Title: Metabolites in human urine measured by targeted GC-MS/MS after methanol extraction and filter-aided preparation

Urine from a single volunteer was cleared of cells, then split three ways: a direct methanol extraction, the filtrate passing through a filter-aided sample preparation (FASP) membrane, and the protein-rich residue retained on it. FASP is normally used only to prepare proteins for proteomics. Here the small-molecule fraction of each preparation was trimethylsilyl-derivatized and quantified by targeted GC-MS/MS, to test whether one workflow can serve both proteomics and metabolomics.

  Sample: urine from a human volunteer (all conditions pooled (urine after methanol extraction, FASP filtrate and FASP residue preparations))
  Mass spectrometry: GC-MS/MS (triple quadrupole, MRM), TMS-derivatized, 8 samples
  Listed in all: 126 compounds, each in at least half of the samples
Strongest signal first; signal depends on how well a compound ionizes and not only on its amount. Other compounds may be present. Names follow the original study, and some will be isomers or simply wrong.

  5-Oxoproline
  Citric acid
  Uric acid
  Serine
  Creatinine
  Alanine
  Sucrose
  Glycolic acid
  Mannitol
  Erythritol
  Glycine
  Gluconic acid
  Isocitric acid
  Arabitol
  Inositol
  Threonic acid
  Aconitic acid
  Threonine
  Valine
  Lyxose
  Galacturonic acid
  5-Aminovaleric acid
  Vanillylmandelic acid
  1,6-Anhydroglucose
  4-Hydroxyphenylacetic acid
  Phenylalanine
  4-Hydroxyproline
  3-Hydroxyisobutyric acid
  Glutamine
  Citramalic acid
  Leucine
  Galactose
  Mannose
  Glucosamine
  2-Hydroxyglutaric acid
  Acetylglycine
  Cysteine
  5-Hydroxymethyl-2-furoic acid
  3-Hydroxypropionic acid
  Proline
  2-Hydroxyhippuric acid
  Fructose
  Glutamic acid
  Nicotinic acid
  3-Hydroxyisovaleric acid
  Glycerol 3-phosphate
  N-Acetylglutamine
  4-Hydroxyphenylpyruvic acid
  Ethylmalonic acid
  Adenine
  Homovanillic acid
  3-Aminoisobutyric acid
  Quinolinic acid
  Ribonolactone
  2-Aminoadipic acid
  Glyceric acid
  Catechol
  Kynurenic acid
  Sarcosine
  Allose
  Aspartic acid
  Histidinol
  Dihydroxyacetone phosphate
  3-Hydroxyphenylacetic acid
  Orotic acid | found in 7 of 8
  Methylsuccinic acid
  Mesaconic acid
  3-Hydroxybutyric acid
  Mannose 6-phosphate
  4-Hydroxybenzoic acid
  Cytosine
  Tartaric acid
  Pyrogallol
  Glucose 6-phosphate
  Octopamine
  Urocanic acid
  N-Acetylaspartic acid
  2-Propyl-5-hydroxypentanoic acid
  Glycerol 2-phosphate
  Tagatose
  Fumaric acid
  Methylmalonic acid
  Azelaic acid
  Acetoacetic acid
  Glutaric acid
  3-Hydroxyglutaric acid
  Carbamoylaspartic acid
  3-Hydroxyanthranilic acid
  Ascorbic acid
  5-Methoxytryptamine
  3-Methylglutaric acid
  Adipic acid
  GABA
  N-Acetyltyrosine
  Glyoxylic acid
  Isobutyrylglycine
  3-Methyladipic acid
  2-Oxoglutaric acid
  2-Hydroxyisocaproic acid
  Suberic acid
  5-Dehydroquinic acid
  Protocatechuic acid
  3-Phenyllactic acid
  Allantoin
  Maleic acid
  Dimethylglycine
  Methionine
  N-Acetylneuraminic acid
  5'-Methylthioadenosine
  Margaric acid
  Threo-beta-hydroxyaspartic acid
  Pimelic acid
  Lactose
  2-Methyl-3-hydroxybutyric acid
  Erythrose 4-phosphate
  Isomaltose
  Kynurenine
  1,5-Anhydroglucitol
  2-Methylhippuric acid
  6-Phosphogluconic acid
  Malic acid
  DOPA
  Anthranilic acid
  2-Ketobutyric acid
  Biotin
  Porphobilinogen

The strongest signals come from classic urinary solutes: citric acid, uric acid, creatinine and 5-oxoproline, together with the small amino acids serine, alanine and glycine. Several sugars and polyols such as sucrose, mannitol, erythritol and arabitol may partly reflect diet or gut microbes rather than host metabolism. All replicates are repeat measurements of one person's urine, pooled across the three preparations, so they should not be read as typical urine levels.